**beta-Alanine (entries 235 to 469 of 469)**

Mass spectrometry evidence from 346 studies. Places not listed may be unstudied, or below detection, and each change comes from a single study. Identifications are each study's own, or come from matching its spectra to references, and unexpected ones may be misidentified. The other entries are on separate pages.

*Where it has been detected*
  tumor-associated myeloid cells (Mus musculus) — 1 study
  hippocampus (Mus musculus) — 1 study
  cortex (Mus musculus) — 1 study
  dorsal vagal complex (Mus musculus) — 1 study
  choroid plexus (Mus musculus) — 1 study
  cultured kidney cells (Mus musculus) — 1 study
  MEL cells (Mus musculus) — 1 study
  erythroid progenitor cells (Mus musculus) — 1 study
  embryonic liver (Mus musculus) — 1 study
  embryonic cerebrospinal fluid (Mus musculus) — 1 study
  colon mucosa (Mus musculus) — 1 study
  stomach contents (Mus musculus) — 1 study
  proximal small intestine contents (Mus musculus) — 1 study
  mid small intestine contents (Mus musculus) — 1 study
  distal small intestine contents (Mus musculus) — 1 study
  feces (Mus musculus with Limosilactobacillus reuteri) — 1 study
  Pfa1 cells (Mus musculus) — 1 study
  extensor digitorum longus muscle (Mus musculus) — 1 study
  lung tumor-derived cell lines (Mus musculus) — 1 study
  MPNST cell lines (Mus musculus) — 1 study
  3T3-L1 cells (Mus musculus) — 1 study
  HY15549 cells (Mus musculus) — 1 study
  small cell lung cancer cells (Mus musculus) — 1 study
  T cells (Mus musculus) — 1 study
  colon (Mus musculus) — 1 study
  edible part (Musa acuminata) — 1 study
  cultured cells (Mycobacterium tuberculosis) — 1 study
  leaf (Nicotiana tabacum) — 1 study
  leaf (Nicotiana tabacum with Cucumber mosaic virus) — 1 study
  edible part (Ocimum basilicum) — 1 study
  leaf (Ocimum basilicum) — 1 study
  skeletal muscle (Oryctolagus cuniculus) — 1 study
  leaf (Oryza sativa) — 1 study
  caryopsis (Oryza sativa) — 1 study
  grain (Oryza sativa) — 1 study
  whole plant (Oryza sativa) — 1 study
  rumen fluid (Ovis aries) — 1 study
  leaf (Panicum maximum) — 1 study
  edible part (Phaseolus vulgaris) — 1 study
  fruit (Phoenix dactylifera) — 1 study
  leaf (Populus tremula x Populus tremuloides) — 1 study
  cultured cells (Porphyromonas gingivalis) — 1 study
  edible part (Prunus persica) — 1 study
  brain (Rattus norvegicus) — 1 study
  duodenum (Rattus norvegicus) — 1 study
  ileum (Rattus norvegicus) — 1 study
  placenta (Rattus norvegicus) — 1 study
  kidney cortex (Rattus norvegicus) — 1 study
  kidney outer medulla (Rattus norvegicus) — 1 study
  urine (Rattus norvegicus) — 1 study
  blood serum (Rattus norvegicus) — 1 study
  right ventricle (Rattus norvegicus) — 1 study
  H9c2 cells (Rattus norvegicus) — 1 study
  esophageal epithelium (Rattus norvegicus) — 1 study
  gastrocnemius muscle (Rattus norvegicus) — 1 study
  kidney (Rattus norvegicus) — 1 study
  lung (Rattus norvegicus) — 1 study
  brown adipose tissue (Rattus norvegicus) — 1 study
  white adipose tissue (Rattus norvegicus) — 1 study
  cortex (Rattus norvegicus) — 1 study
  hypothalamus (Rattus norvegicus) — 1 study
  skeletal muscle (vastus lateralis) (Rattus norvegicus) — 1 study
  adrenal gland (Rattus norvegicus) — 1 study
  colon (Rattus norvegicus) — 1 study
  spleen (Rattus norvegicus) — 1 study
  ovary (Rattus norvegicus) — 1 study
  small intestine (Rattus norvegicus) — 1 study
  vena cava (Rattus norvegicus) — 1 study
  cerebral cortex (Rattus norvegicus) — 1 study
  cultured cells (Saccharomyces cerevisiae) — 1 study
  cultured cells (Salmonella enterica) — 1 study
  cultured cells (Salmonella enterica subsp. enterica serovar Typhimurium) — 1 study
  ovary (Solanum lycopersicum) — 1 study
  edible part (Solanum lycopersicum) — 1 study
  fruit (Solanum lycopersicum) — 1 study
  edible part (Solanum tuberosum) — 1 study
  edible part (Spinacia oleracea) — 1 study
  cultured cells (Staphylococcus aureus) — 1 study
  feces (Sus scrofa) — 1 study
  feces (Sus scrofa with Escherichia coli) — 1 study
  skeletal muscle (Sus scrofa) — 1 study
  cultured cells (Symbiodinium microadriaticum) — 1 study
  root (Thesium chinense) — 1 study
  haustorium (Thesium chinense) — 1 study
  seed (Vigna unguiculata) — 1 study
  wine (Vitis vinifera) — 1 study
  tadpole (Xenopus tropicalis) — 1 study
  whole tadpole (Xenopus tropicalis) — 1 study
  shoot (Zea mays) — 1 study
  edible part (Zea mays) — 1 study
  kernel (Zea mays) — 1 study
  gut (microbial community with Mus musculus) — 1 study
  small intestine contents (microbial community with Mus musculus) — 1 study
  cecal contents (microbial community with Mus musculus) — 1 study
  feces (microbial community with Mus musculus) — 1 study
  feces (microbial community with Canis lupus familiaris) — 1 study
  lake water (microbial community) — 1 study
  open ocean seawater (microbial community) — 1 study
  coastal seawater (microbial community) — 1 study
  seawater (microbial community) — 1 study
  sea ice (microbial community) — 1 study
  cultured cells (microbial community) — 1 study
  surface seawater (microbial community) — 1 study
  deep chlorophyll maximum (microbial community) — 1 study
  oceanic water column (microbial community) — 1 study

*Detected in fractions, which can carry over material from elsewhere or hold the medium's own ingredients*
  HL-1 cells, culture medium (Mus musculus) — 2 studies
  cultured cells, culture medium (Acinetobacter johnsonii) — 1 study
  cultured cells, culture medium (Acinetobacter radioresistens) — 1 study
  leaf, apoplastic fluid (Arabidopsis thaliana) — 1 study
  cultured cells, culture medium (Escherichia coli) — 1 study
  BT-474 cells, culture medium (Homo sapiens) — 1 study
  culture medium (Homo sapiens) — 1 study
  CAR-T cells, culture medium (Homo sapiens) — 1 study
  lymphoblastoid cell lines, culture medium (Homo sapiens) — 1 study
  neural progenitor cells, culture medium (Homo sapiens) — 1 study
  heart interstitial fluid, interstitial fluid (Mus musculus) — 1 study
  kidney interstitial fluid, interstitial fluid (Mus musculus) — 1 study
  liver interstitial fluid, interstitial fluid (Mus musculus) — 1 study
  lung interstitial fluid, interstitial fluid (Mus musculus) — 1 study
  mesenchymal stem cells, cytosol (Mus musculus) — 1 study
  mesenchymal stem cells, mitochondria (Mus musculus) — 1 study
  culture medium (Mus musculus) — 1 study
  HEC-1-A cells, culture medium (Streptococcus pyogenes with Homo sapiens) — 1 study
  surface seawater, particulate matter (microbial community) — 1 study

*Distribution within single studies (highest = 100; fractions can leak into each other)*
  Mus musculus: liver 100, kidney 52, lung 48, heart 46
  Mus musculus: liver interstitial fluid interstitial fluid 100, heart interstitial fluid interstitial fluid 35, kidney interstitial fluid interstitial fluid 30, lung interstitial fluid interstitial fluid 16
  Homo sapiens: HK-2 cells 100, 786-M2A cells 37, 786-O cells 36, 786-M1A cells 32

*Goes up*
  MDI differentiation day 4 vs undifferentiated, in mouse 3T3-L1 cells: 1.9-fold (n=3)
  MDI differentiation day 8 vs undifferentiated, in mouse 3T3-L1 cells: 2.1-fold (n=3)
  day 7 of differentiation vs day 0, control siRNA, in mouse 3T3-L1 cells: 1.7-fold (n=3)
  60 min vs 0 min of insulin infusion, late fasting, in blood plasma of fasting northern elephant seals: 2.1-fold (n=4)
  Crohn disease vs non-IBD controls, in serum of adult people: 2.1-fold (n=20)
  cachectic vs non-cachectic C26 tumor, both on isocaloric feeding, in serum of adult male CD2F1 mice bearing C26 colon carcinoma tumors: 2.4-fold (n=10)
  1 uM Fasnall vs untreated, in human BT-474 breast cancer cells (intracellular metabolites): 2.3-fold (n=3)
  5 uM Fasnall vs untreated, in human BT-474 breast cancer cells (intracellular metabolites): 2-fold (n=3)
  40 uM Fasnall vs untreated, in human BT-474 breast cancer cells (intracellular metabolites): 4.3-fold (n=3)
  5 mM dimethylmalonate vs untreated, in human BT-474 breast cancer cells (intracellular metabolites): 1.8-fold (n=3)
  fiber-rich diet vs fiber-free diet, in cecal contents of specific-pathogen-free female BALB/c mice: 3.6-fold (n=4)
  fiber-rich vs fiber-free diet, both germ-free, in cecal contents of germ-free BALB/c mice: 3.5-fold (n=4)
  fiber-rich vs fiber-free diet, both colonized with 14SM, in cecal contents of BALB/c mice colonized with a 14-member synthetic human gut microbiota: 1.6-fold (n=4)
  14SM colonization vs germ-free, both on fiber-free diet, in cecal contents of BALB/c mice colonized with a 14-member synthetic human gut microbiota vs cecal contents of germ-free BALB/c mice: 5.1-fold (n=4)
  14SM colonization vs germ-free, both on fiber-rich diet, in cecal contents of BALB/c mice colonized with a 14-member synthetic human gut microbiota vs cecal contents of germ-free BALB/c mice: 2-fold (n=4)
  aspartate (10 mM, 24 h) vs DMSO control, in human colorectal cancer cell lines Colo205 and LIM1215 (pooled): 3.8-fold (n=6)
  IACS-010759 plus aspartate vs IACS-010759 alone, in human colorectal cancer cell lines Colo205 and LIM1215 (pooled): 12-fold (n=6)
  ridA knockout vs wild type, in Salmonella enterica serovar Typhimurium cells grown in M9 minimal medium: 1.9-fold (n=6)
  ridA Rid2 Rid7 triple knockout vs wild type, in Salmonella enterica serovar Typhimurium cells grown in M9 minimal medium: 1.9-fold (n=6)
  antibiotic mix plus Triton X-100 vs untreated, in Breviolum minutum cultures (strain RT2) grown in F/2 medium: 3.2-fold (n=5)
  48 h vs 6 h of growth in Mega-R medium, in anaerobic liquid cultures of Eggerthella lenta (cells and medium): 1.5-fold (n=3)
  medium conditioned 24 h by pulmonary artery smooth muscle cells vs fresh growth medium, in complete vascular smooth muscle cell growth medium vs complete vascular smooth muscle cell growth medium, not exposed to cells: 1.9-fold (n=3)
  5 nM rotenone vs vehicle (DMSO), in whole zebrafish embryos at 48 h post-fertilization: 1.5-fold (n=3)
  Clostridia consortium colonization vs germ-free, in feces of germ-free C57BL/6 mice: 6.1-fold (n=4)
  colorectal adenoma vs healthy controls, in human feces: 1.7-fold (n=30)
  Crohn's disease vs healthy controls, in human feces: 1.7-fold (n=27)
  Altered Schaedler flora colonization vs germ-free, in feces of adult male C57BL/6 mice: 2.6-fold (n=6)
  specific pathogen free microbiota vs germ-free, in feces of adult male C57BL/6 mice: 13-fold (n=6)
  lung injury (intratracheal LPS) vs sham, in gastrocnemius muscle of 6-month-old male C57BL/6J mice: 1.7-fold (n=10)
  glial Ak1 knockdown vs control, in heads of adult Drosophila melanogaster: 2-fold (n=3)
  young (5-6 months) vs old (26 months), both untreated, in hearts of 5-6-month-old C57BL/6 mice vs hearts of 26-month-old C57BL/6 mice: 1.6-fold (n=10)
  high-fat high-sucrose diet vs chow diet, in heart of male C57BL/6J mice: 1.8-fold (n=3)
  SNAT2 knockout (no doxycycline) vs SNAT2 re-expressed (doxycycline), in mouse HY15549 iSNAT2 KPC pancreatic cancer cells (endogenous Slc38a2 deleted, dox-inducible human SLC38A2): 2.8-fold (n=5)
  100 nM folic acid for 4 days vs 2,000 nM folic acid, in human K562 cells: 1.6-fold (n=4)
  drought for 14 days vs well-watered, wild type, in rosette leaves of 3-week-old Arabidopsis thaliana Col-0 (DR5 line) plants: 4.6-fold (n=5)
  M-CMV infection (white chlorosis stage) vs uninfected control, in leaves of Nicotiana tabacum (White Burley) plants: 3.4-fold (n=4)
  4T1 breast cancer (14 days) vs sham, in wild type, in liver of adult female BALB/c mice: 1.6-fold (n=5)
  severe vs mild COVID-19, in neutrophils isolated from human blood: 1.9-fold (n=26)
  idiopathic pulmonary arterial hypertension vs control, in primary human pulmonary artery smooth muscle cells grown in culture: 1.6-fold (n=5)
  red-eye pupae vs prepupae, in whole pupae of the alfalfa leafcutting bee Megachile rotundata: 2.4-fold (n=20)
  melanized pupae vs red-eye pupae, in whole pupae of the alfalfa leafcutting bee Megachile rotundata: 3-fold (n=20)
  streptozotocin-induced hyperglycemia vs vehicle control, in retinas of postnatal day 10 C57BL/6J mice: 1.7-fold (n=6)
  germinated 24 h (30 °C, 6 h light, 110% water) vs soaked 5 h, in seeds of cowpea (Vigna unguiculata): 6.7-fold (n=3)
  35 °C vs 25 °C germination, both dark and 80% water, in seeds of cowpea (Vigna unguiculata): 3.2-fold (n=3)
  35 °C vs 25 °C germination, both 12 h light and 140% water, in seeds of cowpea (Vigna unguiculata): 2-fold (n=3)
  SLC31A1 knockout vs control intergenic sgRNA, both expressing RFP, in human SEM leukemia cells expressing RFP: 1.5-fold (n=3)
  SLC31A1 knockout vs control sgRNA, both vehicle, in human SEM leukemia cells expressing Cas9 and an SLC31A1-targeting sgRNA vs human SEM leukemia cells expressing Cas9 and a control intergenic sgRNA: 1.8-fold (n=3)
  12 h vs 2 min after shift from high CO2 to ambient air, cytGLYK line, in shoots of 2-week-old Arabidopsis thaliana Col plants grown under high CO2: 2.3-fold (n=3)
  rewatering for 15 days after drought vs well-watered control, in shoots of six-month-old potted Haloxylon salicornicum seedlings: 3.9-fold (n=4)
  streptozotocin vs control, in skeletal muscle of mice: 3.2-fold (n=6)
  geothermally impacted station 2 vs station 4, in particulate matter collected on 0.2 µm filters from surface seawater off Hawai'i Island: 7.3-fold (n=3)

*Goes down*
  Idh3b siRNA vs control siRNA, day 7 of differentiation, in mouse 3T3-L1 cells: 2.6-fold (n=3)
  786-M1A ccRCC cells vs HK2 renal epithelial cells, in human 786-M1A clear cell renal carcinoma metastatic cells cultured in Plasmax with 2.5% FBS vs human HK2 renal proximal tubule epithelial cells cultured in Plasmax with 2.5% FBS: 2.2-fold (n=12)
  786-M2A ccRCC cells vs HK2 renal epithelial cells, in human 786-M2A clear cell renal carcinoma metastatic cells cultured in Plasmax with 2.5% FBS vs human HK2 renal proximal tubule epithelial cells cultured in Plasmax with 2.5% FBS: 2.1-fold (n=12)
  786-O ccRCC cells vs HK2 renal epithelial cells, in human 786-O clear cell renal carcinoma cells cultured in Plasmax with 2.5% FBS vs human HK2 renal proximal tubule epithelial cells cultured in Plasmax with 2.5% FBS: 2-fold (n=12)
  aged vs young, in blood plasma of C57BL/6 mice: 1.5-fold (n=5)
  db/db diabetic vs db/m control, both at night (ZT17), in EDTA blood plasma of 10-month-old male db/db mice vs EDTA blood plasma of 10-month-old male db/m mice: 2.2-fold (n=3)
  8% hypoxia for 2 days vs normoxia, in serum of mice: 1.9-fold (n=8)
  STZ plus high-fat diet (STAM) vs control at 7 weeks of age, in serum of male C57BL/6 STAM-model mice at 7 weeks of age: 2-fold (n=5)
  LPS + IFN-gamma (18 h) vs untreated, in Hif1a knockout cells, in bone marrow-derived macrophages from mice: 1.7-fold (n=4)
  streptomycin treatment vs untreated, in cecal contents of adult C57BL/6 mice: 3.2-fold (n=4)
  vancomycin vs placebo, both on high-fat diet, in cecal contents of 129S1/SvImJ mice: 2.6-fold (n=4)
  metronidazole vs placebo, both on high-fat diet, in cecal contents of C57BL/6J mice: 2.6-fold (n=4)
  vancomycin vs placebo, both on high-fat diet, in cecal contents of C57BL/6J mice: 3.6-fold (n=4)
  high-fat high-sucrose (western) diet vs chow diet, in cecum of male C57BL/6J mice: 1.8-fold (n=3)
  IACS-010759 (100 nM, 24 h) vs DMSO control, in human colorectal cancer cell lines Colo205 and LIM1215 (pooled): 4.7-fold (n=6)
  LPM virulence-inducing medium (20 h) vs LB rich medium, in Salmonella Typhimurium ATCC 14028 cells grown in Luria-Bertani medium: 4.7-fold (n=3)
  VISA mutant 2 vs parent strain MM66, in cells of Staphylococcus aureus hVISA strain MM66: 3.9-fold (n=3)
  VISA mutant 3 vs parent strain MM66, in cells of Staphylococcus aureus hVISA strain MM66: 1.6-fold (n=3)
  Noxa knockdown vs control lentivirus, in human cultured cells stably transduced with lentivirus: 1.9-fold (n=3)
  Bacteroides acidifaciens colonization vs germ-free, in feces of germ-free C57BL/6 mice: 2.1-fold (n=4)
  Escherichia coli colonization vs germ-free, in feces of germ-free C57BL/6 mice: 2.1-fold (n=3)
  clindamycin with synbiotic (end of 21-day treatment) vs baseline, in feces of healthy adult domestic shorthair research cats: 7.1-fold (n=7)
  high-fat diet vs control diet, both saline-treated, in gastrocnemius muscle of mice: 3.6-fold (n=5)
  aged (28 months) vs young (8 weeks), in gastrocnemius muscle of male C57BL/6J mice: 1.6-fold (n=5)
  48 h fasting vs control, in gastrocnemius muscle of 4-month-old male C57BL/6J mice: 1.9-fold (n=4)
  FoxO1,3,4 muscle knockout vs FoxO1,3,4flox/flox, both not immobilized, in gastrocnemius muscle of 4-month-old male muscle-specific FoxO1,3,4 triple-knockout mice vs gastrocnemius muscle of 4-month-old male FoxO1,3,4flox/flox mice: 3.5-fold (n=4)
  TB-peptide after LPS vs LPS alone (3 mg/kg LPS, 18 h), in hearts of young adult (10-week-old) male C57BL/6J mice: 1.7-fold (n=6)
  Fasnall (6 h) vs control, in heart of adult female NSG mice: 2.6-fold (n=3)
  20 mM N-methyl-arginine vs PBS vehicle, in sgTomato control cells, in human HEK293 cells grown in DMEM with 10% dialyzed FBS: 1.8-fold (n=3)
  20 mM N-methyl-arginine vs PBS vehicle, in ALDH7A1 knockout cells, in human HEK293 cells grown in DMEM with 10% dialyzed FBS: 1.8-fold (n=3)
  Flag-hSPAR overexpression vs empty vector, in human HEK293T cells: 1.9-fold (n=3)
  FDX2 loss (doxycycline withdrawal for 5 days) vs FDX2 expressed (with doxycycline), in human JHOC5 ovarian cancer cells with doxycycline-inducible FDX2 knockout: 1.9-fold (n=4)
  CDAHFD for 4 weeks vs standard chow diet, in liver of adult male C57BL/6J mice: 2.7-fold (n=6)
  CDAHFD for 8 weeks vs standard chow diet, in liver of adult male C57BL/6J mice: 3.8-fold (n=6)
  CDAHFD for 12 weeks vs standard chow diet, in liver of adult male C57BL/6J mice: 3.4-fold (n=6)
  high-fat diet vs chow diet, in liver of adult male C57BL/6 mice: 1.6-fold (n=4)
  Fasnall (1 h) vs control, in liver of adult female NSG mice: 1.5-fold (n=3)
  radioresistant vs parental cells, in human MDA-MB-231 breast cancer cells: 1.7-fold (n=5)
  fluid shear stress (10 pulses) vs unsheared suspension control, in human MDA-MB-231 breast cancer cells: 1.8-fold (n=4)
  GF109203X vs vehicle, both at 100 nM folic acid, in mouse erythroleukemia (MEL) cells: 1.7-fold (n=4)
  3 °C and salinity 21 vs 0 °C and salinity 35, in particulate matter from incubated surface seawater microbial community, western Antarctic Peninsula: 4.9-fold (n=3)
  24 h vs 2 min after shift from high CO2 to ambient air, in shoots of 2-week-old Arabidopsis thaliana Col plants grown under high CO2: 1.9-fold (n=3)
  SCAP knockout vs wild type, anti-CD40 24 h, in splenic B cells isolated from mice: 1.8-fold (n=4)
  radiation plus nanoparticle therapy vs radiation alone, in Gr1-positive tumor-associated myeloid cells isolated by magnetic beads from brain tumors of glioma-bearing mice: 2.6-fold (n=3)
  six-member bacterial community vs germ-free, in urine of adult male Swiss Webster mice: 2-fold (n=3)
  Clostridium sporogenes mono-colonization vs germ-free, in urine of adult male Swiss Webster mice: 3.5-fold (n=3)
  Ndufs4 knockout vs wild type, in urine of fasted male mice: 2.4-fold (n=25)
  fasting for 4 hours vs fed ad libitum, in whole Caenorhabditis elegans worms: 3-fold (n=3)
  human IMPDH2 S160del overexpression vs uninjected, in whole stage 41 Xenopus tropicalis tadpoles: 1.6-fold (n=5)

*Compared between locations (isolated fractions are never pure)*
  cerebellum vs cerebral cortex, both 16 weeks old, in Mus musculus: 1.6-fold higher (n=16)
  ccRCC tumour vs adjacent normal kidney, both sampled intraoperatively in vivo, in Homo sapiens: 2-fold higher (n=5)
  kidney vs liver, in Mus musculus: 4.1-fold lower (n=3)
  liver vs kidney, in Mus musculus: quantified only in liver (n=3)
  liver vs heart, in Mus musculus: 1.8-fold higher (n=8)
  liver vs heart interstitial fluid, in Mus musculus interstitial fluid: 1.9-fold higher (n=8)
  lung vs heart interstitial fluid, in Mus musculus interstitial fluid: 1.5-fold lower (n=8)
  sea-ice meltwater vs seawater, in particulate matter from sea-ice meltwater near Palmer Station, western Antarctic Peninsula vs particulate matter from surface seawater near Palmer Station, western Antarctic Peninsula: 17-fold lower (n=3)